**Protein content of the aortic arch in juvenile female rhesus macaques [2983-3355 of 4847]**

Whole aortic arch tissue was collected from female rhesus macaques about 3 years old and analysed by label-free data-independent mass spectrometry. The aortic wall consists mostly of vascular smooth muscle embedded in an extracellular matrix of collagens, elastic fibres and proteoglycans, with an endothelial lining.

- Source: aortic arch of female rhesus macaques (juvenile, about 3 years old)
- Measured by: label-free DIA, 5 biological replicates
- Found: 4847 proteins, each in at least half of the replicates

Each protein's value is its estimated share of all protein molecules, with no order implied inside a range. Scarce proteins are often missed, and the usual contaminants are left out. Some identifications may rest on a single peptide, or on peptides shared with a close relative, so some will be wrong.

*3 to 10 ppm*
- A0A0A0MQ66
- A0A1D5Q0A6
- A0A1D5Q0H3
- A0A1D5Q1G3
- A0A1D5Q3N7
- A0A1D5Q3Z5
- A0A1D5Q690
- A0A1D5Q6B5
- A0A1D5Q6T3
- A0A1D5Q766
- A0A1D5Q7G4
- A0A1D5Q7L0
- A0A1D5Q7V1
- A0A1D5Q8B0
- A0A1D5Q8K6
- A0A1D5Q8U3
- A0A1D5Q8Z9
- A0A1D5QA12
- A0A1D5QA16
- A0A1D5QAW8
- A0A1D5QC27
- A0A1D5QCL9
- A0A1D5QCR4
- A0A1D5QDY6
- A0A1D5QE57
- A0A1D5QHE9
- A0A1D5QI80
- A0A1D5QJG0
- A0A1D5QJJ3
- A0A1D5QMF5
- A0A1D5QMS5
- A0A1D5QNQ0
- A0A1D5QPK3
- A0A1D5QQR2
- A0A1D5QU76 – Enolase-phosphatase 1
- A0A1D5QUF7
- A0A1D5QV47
- A0A1D5QVT3
- A0A1D5QX22
- A0A1D5R143
- A0A1D5R185 – Ig-like domain-containing protein
- A0A1D5R1J0
- A0A1D5R774
- A0A1D5R792
- A0A1D5RAZ0
- A0A1D5RCJ5
- A0A1D5RDY2
- A0A1D5RGK5
- A0A1D5RHL4
- A0A1D5RHR8
- A0A1D5RJI7
- A0A1D5RK01
- A0A1D5RL41
- A0A1D5RL85
- ABCE1 – ATP-binding cassette sub-family E member 1
- ACAP2 – Arf-GAP with coiled-coil, ANK repeat and PH domain-containing protein
- ADARB1 – Adenosine deaminase RNA specific B1
- ADGRE5 – Adhesion G protein-coupled receptor E5
- AKT2 – non-specific serine/threonine protein kinase
- ALG2 – Alpha-1,3/1,6-mannosyltransferase ALG2
- AMPD3 – AMP deaminase
- ANKDD1A – Ankyrin repeat and death domain containing 1A
- ANKMY2 – Ankyrin repeat and MYND domain-containing protein 2
- ANTXR2 – Anthrax toxin receptor
- APIP – Methylthioribulose-1-phosphate dehydratase
- ARAP1 – Phosphodiesterase
- ARF6 – ADP-ribosylation factor 6
- ARFGEF2 – ADP ribosylation factor guanine nucleotide exchange factor 2
- ARHGEF10 – Rho guanine nucleotide exchange factor 10
- ARHGEF12 – Rho guanine nucleotide exchange factor 12
- ARL8B – ADP-ribosylation factor-like protein 8B
- ARPIN – Arpin
- ATG5 – Autophagy protein 5
- BCAS3 – BCAS3 microtubule associated cell migration factor
- BCS1L – Mitochondrial chaperone BCS1
- BICD2 – BICD cargo adaptor 2
- BLOC1S2 – Biosis of lysosomal organelles complex 1 subunit 2
- BNIP2 – BCL2 interacting protein 2
- BOLA2 – BolA-like protein 2
- BPNT2 – Golgi-resident adenosine 3',5'-bisphosphate 3'-phosphatase
- C11H12orf57 – Protein C10
- C12H2orf76 – Chromosome 12 C2orf76 homolog
- C14H11orf54 – Mediator complex subunit 17
- C16H17orf49 – BPTF-associated chromatin complex component 1
- C19orf10 – UPF0556 protein C19orf10
- C4B – Complement C4-B preproprotein
- C4H6orf47 – Protein G4
- C8H8orf82 – Chromosome 8 C8orf82 homolog
- CAPS – Calcyphosin
- CC2D1A – Coiled-coil and C2 domain-containing protein 1A
- CCDC8 – Coiled-coil domain containing 8
- CD2BP2 – CD2 cytoplasmic tail binding protein 2
- CGGBP1 – CGG triplet repeat-binding protein 1
- CHPF – Hexosyltransferase
- CIAO2B – Cytosolic iron-sulfur assembly component 2B
- CLCN7 – Chloride voltage-gated channel 7
- CLPP – ATP-dependent Clp protease proteolytic subunit
- CLPTM1L – Lipid scramblase CLPTM1L
- CMPK2 – UMP-CMP kinase 2, mitochondrial
- CNP – 2',3'-cyclic-nucleotide 3'-phosphodiesterase
- COASY – Bifunctional coenzyme A synthase
- COG2 – Conserved oligomeric Golgi complex subunit 2
- COG5 – Conserved oligomeric Golgi complex subunit 5
- COL28A1 – Collagen alpha-1(XXVIII) chain
- COL8A1 – Collagen type VIII alpha 1 chain
- COMMD5 – COMM domain-containing protein 5
- COMMD9 – COMM domain containing 9
- COPZ2 – Coatomer subunit zeta
- CPN2 – Carboxypeptidase N subunit 2
- CSNK2A2 – Casein kinase II subunit alpha
- CTSF – Cathepsin F
- CYBC1 – Essential for reactive oxygen species protein
- DAB2 – DAB adaptor protein 2
- DCAF7 – DDB1- and CUL4-associated factor 7
- DCUN1D1 – DCN1-like protein
- DHCR24 – Delta(24)-sterol reductase
- DLG1 – Disks large homolog 1
- DMWD – Myotonin-protein kinase
- DNAJB2 – DnaJ heat shock protein family (Hsp40) member B2
- DNAJB5 – DnaJ heat shock protein family (Hsp40) member B5
- DNAJC11 – DnaJ heat shock protein family (Hsp40) member C11
- EGK_01850 – Hemicentin-1
- EGK_02888 – Myosin motor domain-containing protein
- EGK_03017 – CRIB domain-containing protein
- EGK_03475 – K-ras oncogene-associated protein
- EGK_03985 – Transmembrane protein 43
- EGK_03995 – Rabenosyn, RAB effector
- EGK_05680 – Fibulin-7
- EGK_06490 – Lymphatic vessel endothelial hyaluronic acid receptor 1
- EGK_06622 – E3 ubiquitin-protein ligase TRIM21
- EGK_07779 – Argininosuccinate synthase
- EGK_07855 – Cell division protein kinase 9
- EGK_07906 – Extracellular matrix protein 2
- EGK_08110 – CTD nuclear envelope phosphatase 1
- EGK_10180 – Deoxyribonuclease-2-alpha
- EGK_10696 – IRG-type G domain-containing protein
- EGK_10732 – Translocase of outer mitochondrial membrane 40
- EGK_12465 – Periplakin
- EGK_14743 – Anaphylatoxin-like domain-containing protein
- EGK_14800 – High mobility group protein HMG-I/HMG-Y
- EGK_16133 – ATP-binding cassette sub-family E member 1
- EGK_16187 – Platelet-derived growth factor C
- EGK_16371 – OTU deubiquitinase with linear linkage specificity
- EGK_17365 – Carbohydrate sulfotransferase
- EGK_18505 – Serpin domain-containing protein
- EGK_18661 – Mammalian defensins domain-containing protein
- EGK_18699 – Mitochondrial peptide methionine sulfoxide reductase
- ENPP4 – Bis(5'-adenosyl)-triphosphatase ENPP4
- EPHX2 – Bifunctional epoxide hydrolase 2
- ESAM – Endothelial cell-selective adhesion molecule
- F1D892 – Anti-quaternary epitope monoclonal antibody light chain
- F6QAL8
- F6QUD5
- F6SC78
- F6T360
- F6T381
- F6TNZ1
- F6TS77
- F6VAQ6
- F6VD19
- F6VTE1
- F6WW12
- F6XVV5
- F6YNU9
- F6YRM1
- F6ZZM5
- F7A4L9
- F7AS16
- F7BZB2
- F7CBR8
- F7D9J7
- F7EHJ7
- F7F1P8
- F7FA51
- F7FDP9
- F7G911
- F7GSN5
- F7GV12
- F7GVL8
- F7GWL9
- F7H3K9
- F7H9G5
- F7HF51
- F7HHU3
- F7HUG4
- FABP3 – Fatty acid binding protein 3
- FADS2 – Acyl-CoA 6-desaturase
- FAF2 – FAS-associated factor 2
- FAM162A – Protein FAM162A
- FBXO44 – F-box protein 44
- FCHO2 – F-BAR domain only protein 2
- FHIP2B – FHF complex subunit HOOK interacting protein 2B
- FHL5 – Four and a half LIM domains protein 5
- FMO3 – Flavin-containing monooxygenase
- FOLR2 – Folate receptor beta
- FOXK1 – Forkhead box protein K1
- G7N8I5
- GAA – Lysosomal alpha-glucosidase
- GABPA – GA-binding protein alpha chain
- GALE – UDP-glucose 4-epimerase
- GALT – Galactose-1-phosphate uridylyltransferase
- GAMT – Guanidinoacetate N-methyltransferase
- GAR1 – H/ACA ribonucleoprotein complex subunit
- GBA1 – Glucosylceramidase
- GBF1 – Golgi-specific brefeldin A-resistance guanine nucleotide exchange factor 1
- GCDH – Glutaryl-CoA dehydrogenase, mitochondrial
- GCLC – Glutamate--cysteine ligase
- GCLM – Glutamate--cysteine ligase regulatory subunit
- GLS2 – glutaminase
- GLUL – Glutamine synthetase
- GM2A – Ganglioside GM2 activator
- GTF2A1 – Ral transcription factor IIA subunit 1
- H9ENV5
- HDAC6 – Protein deacetylase HDAC6
- HIKESHI – Protein Hikeshi
- HMGCL – Hydroxymethylglutaryl-CoA lyase, mitochondrial
- HSPE1 – 10 kDa heat shock protein, mitochondrial
- IDH3B – Isocitrate dehydrogenase [NAD] subunit, mitochondrial
- IKBKB – Inhibitor of nuclear factor kappa B kinase subunit beta
- ITM2B – Integral membrane protein 2
- JAK1 – Tyrosine-protein kinase
- KIF13B – Kinesin family member 13B
- LACTB2 – Endoribonuclease LACTB2
- LBR – Delta(14)-sterol reductase LBR
- LECT2 – Leukocyte cell-derived chemotaxin-2
- LIPA – Lipase
- LMAN1 – Lectin, mannose binding 1
- LOC702125 – AAA+ ATPase domain-containing protein
- LOC703365 – Heterogeneous nuclear ribonucleoprotein H2
- LOC712324 – COMM domain containing 4
- LRRC57 – Leucine-rich repeat-containing protein 57
- LUC7L3 – Luc7-like protein
- Mamu-A1 – A1 protein
- MAN2A1 – Alpha-mannosidase
- MARK2 – Serine/threonine-protein kinase MARK2
- MASP1 – Mannan-binding lectin serine protease 1
- MECOM – MDS1 and EVI1 complex locus
- MED30 – Mediator of RNA polymerase II transcription subunit 30
- MIA3 – Transport and Golgi organization protein 1 homolog
- MLYCD – Malonyl-CoA decarboxylase, mitochondrial
- MORC3 – MORC family CW-type zinc finger 3
- MRPL15 – Large ribosomal subunit protein uL15m
- MRPL53 – Large ribosomal subunit protein mL53
- MTCP1NB – Cx9C motif-containing protein 4
- MYEF2 – Myelin expression factor 2
- NAGA – Alpha-galactosidase
- NAT10 – RNA cytidine acetyltransferase
- NDUFB7 – NADH dehydrogenase [ubiquinone] 1 beta subcomplex subunit 7
- NDUFV3 – NADH:ubiquinone oxidoreductase subunit V3
- NEDD4 – E3 ubiquitin-protein ligase
- NEK1 – non-specific serine/threonine protein kinase
- NF1 – Neurofibromin
- NPC1 – NPC intracellular cholesterol transporter 1
- NPHP3 – Nephrocystin-3
- NT5DC3 – 5'-nucleotidase domain containing 3
- NUP155 – Nuclear pore complex protein Nup155
- NUP43 – Nucleoporin 43
- OAS1 – 2'-5' oligoadenylate synthase
- OAS3 – 2'-5'-oligoadenylate synthase 3
- OGA – Protein O-GlcNAcase
- OPLAH – 5-oxoprolinase, ATP-hydrolysing
- OXR1 – Oxidation resistance protein 1
- PAPSS2 – 3'-phosphoadenosine 5'-phosphosulfate synthase 2
- PARP4 – Poly [ADP-ribose] polymerase
- PCK2 – Phosphoenolpyruvate carboxykinase [GTP], mitochondrial
- PCM1 – Pericentriolar material 1
- PCOLCE2 – Procollagen C-endopeptidase enhancer 2
- PDE12 – 2',5'-phosphodiesterase 12
- PDK2 – Protein-serine/threonine kinase
- PEX5 – Peroxisomal targeting signal 1 receptor
- PHKB – Phosphorylase b kinase regulatory subunit
- PI4K2A – Phosphatidylinositol 4-kinase type 2
- PIK3R1 – Phosphatidylinositol 3-kinase regulatory subunit alpha
- PIP5K1C – Phosphatidylinositol-4-phosphate 5-kinase type 1 gamma
- PIR – Pirin
- PLA2G2A – Phospholipase A2
- PLCG1 – 1-phosphatidylinositol 4,5-bisphosphate phosphodiesterase gamma
- PLEKHF2 – Pleckstrin homology domain-containing family F member 2
- PLXNA1 – Plexin-A1
- PMPCB – Mitochondrial-processing peptidase subunit beta
- POLDIP2 – Polymerase delta-interacting protein 2
- POLR1B – Tubulin--tyrosine ligase
- POLR1D – DNA-directed RNA polymerases I and III subunit RPAC2
- POLR2G – DNA-directed RNA polymerase subunit
- PPCS – Phosphopantothenate--cysteine ligase
- PPM1B – Protein phosphatase 1B
- PPM1G – protein-serine/threonine phosphatase
- PPOX – Protoporphyrinogen oxidase
- PPP1R9B – Protein phosphatase 1 regulatory subunit 9B
- PPP2R5B – Serine/threonine-protein phosphatase 2A 56 kDa regulatory subunit
- PRC1 – Vacuolar protein sorting-associated protein 33B
- PRKAA2 – 5'-AMP-activated protein kinase catalytic subunit alpha-2
- PRKAB2 – 5'-AMP-activated protein kinase subunit beta-2
- PRX – Periaxin
- PSMD12 – 26S proteasome non-ATPase regulatory subunit 12
- R3HCC1 – R3H domain and coiled-coil containing 1
- RAB27A – small monomeric GTPase
- RAB27B – small monomeric GTPase
- RABEP1 – Rab GTPase-binding effector protein 1
- RABEPK – Rab9 effector protein with kelch motifs
- RABGAP1 – Rab GTPase-activating protein 1
- RANBP2 – E3 SUMO-protein ligase RanBP2
- RANBP3 – Ran-binding protein 3
- RBM17 – Splicing factor 45
- RBMS1 – RNA binding motif single stranded interacting protein 1
- RDH11 – NADP-retinol dehydrogenase
- RHOT2 – Mitochondrial Rho GTPase
- RIPOR1 – Rho family-interacting cell polarization regulator 1
- ROR2 – Receptor tyrosine kinase like orphan receptor 2
- RPA2 – Replication protein A 32 kDa subunit
- RPIA – Ribose-5-phosphate isomerase
- RPS6KA3 – Ribosomal protein S6 kinase
- RPTOR – Regulatory-associated protein of mTOR
- RSL1D1 – Ribosomal L1 domain-containing protein 1
- SBF1 – SET binding factor 1
- SCAMP1 – Secretory carrier-associated membrane protein
- SCARF2 – Kelch-like protein 22
- SCG2 – Secretogranin-2
- SCIN – Scinderin
- SDCBP – Syndecan binding protein
- SEC24B – SEC24 homolog B, COPII coat complex component
- SEC62 – Translocation protein SEC62
- SEC63 – Translocation protein SEC63 homolog
- SH3D19 – SH3 domain-containing protein 19
- SHOC2 – Leucine-rich repeat protein SHOC-2
- SHROOM2 – Shroom family member 2
- SLC26A2 – Sulfate transporter
- SLC27A1 – Arachidonate--CoA ligase
- SLC27A4 – Arachidonate--CoA ligase
- SMARCA1 – SWI/SNF related, matrix associated, actin dependent regulator of chromatin, subfamily a, member 1
- SMARCC2 – SWI/SNF related, matrix associated, actin dependent regulator of chromatin subfamily c member 2
- SNCA – Alpha-synuclein
- SNRNP40 – U5 small nuclear ribonucleoprotein 40 kDa protein
- SPART – Spartin
- SPATS2L – SPATS2-like protein isoform a
- SSBP1 – Single-stranded DNA-binding protein, mitochondrial
- STRN4 – Striatin-4
- STX2 – Syntaxin-2
- STYXL1 – Serine/threonine/tyrosine interacting like 1
- SULF1 – Arylsulfatase
- SYDE1 – Rho GTPase-activating protein SYDE1
- TACC2 – Transforming acidic coiled-coil containing protein 2
- TBCE – Tubulin-specific chaperone E
- TBCEL – Tubulin-specific chaperone cofactor E-like protein
- TFG – Protein TFG isoform 1
- THADA – tRNA (32-2'-O)-methyltransferase regulator THADA
- THAP11 – THAP domain-containing protein 11
- TMED1 – Transmembrane p24 trafficking protein 1
- TMEM35A – Novel acetylcholine receptor chaperone
- TMEM65 – Transmembrane protein 65
- TMTC3 – Protein O-mannosyl-transferase TMTC3
- TNIP3 – TNFAIP3 interacting protein 3
- TNS3 – Tensin 3
- TOMM5 – Mitochondrial import receptor subunit TOM5 homolog isoform 1
- TRIM16 – RING-type E3 ubiquitin transferase
- TTC9C – Tetratricopeptide repeat protein 9C
- TTLL12 – Tubulin--tyrosine ligase-like protein 12
- TUBGCP4 – Gamma-tubulin complex component
- TXNRD2 – thioredoxin-disulfide reductase (NADPH)
- UBE3A – Ubiquitin-protein ligase E3A
- UBFD1 – Ubiquitin domain-containing protein UBFD1
- UMPS – Uridine 5'-monophosphate synthase
- USP19 – Ubiquitin carboxyl-terminal hydrolase 19
- USP8 – Ubiquitin carboxyl-terminal hydrolase 8
- VCPIP1 – Deubiquitinating protein VCPIP1
- VPS26B – VPS26, retromer complex component B
- VPS28 – Vacuolar protein sorting-associated protein 28 homolog
- VPS35L – VPS35 endosomal protein-sorting factor-like
- VPS51 – Vacuolar protein sorting-associated protein 51 homolog
- WNK3 – Serine/threonine-protein kinase WNK3
- YWHAG – 14-3-3 protein gamma
- ZER1 – Protein zer-1 homolog
- ZMIZ2 – Zinc finger MIZ-type containing 2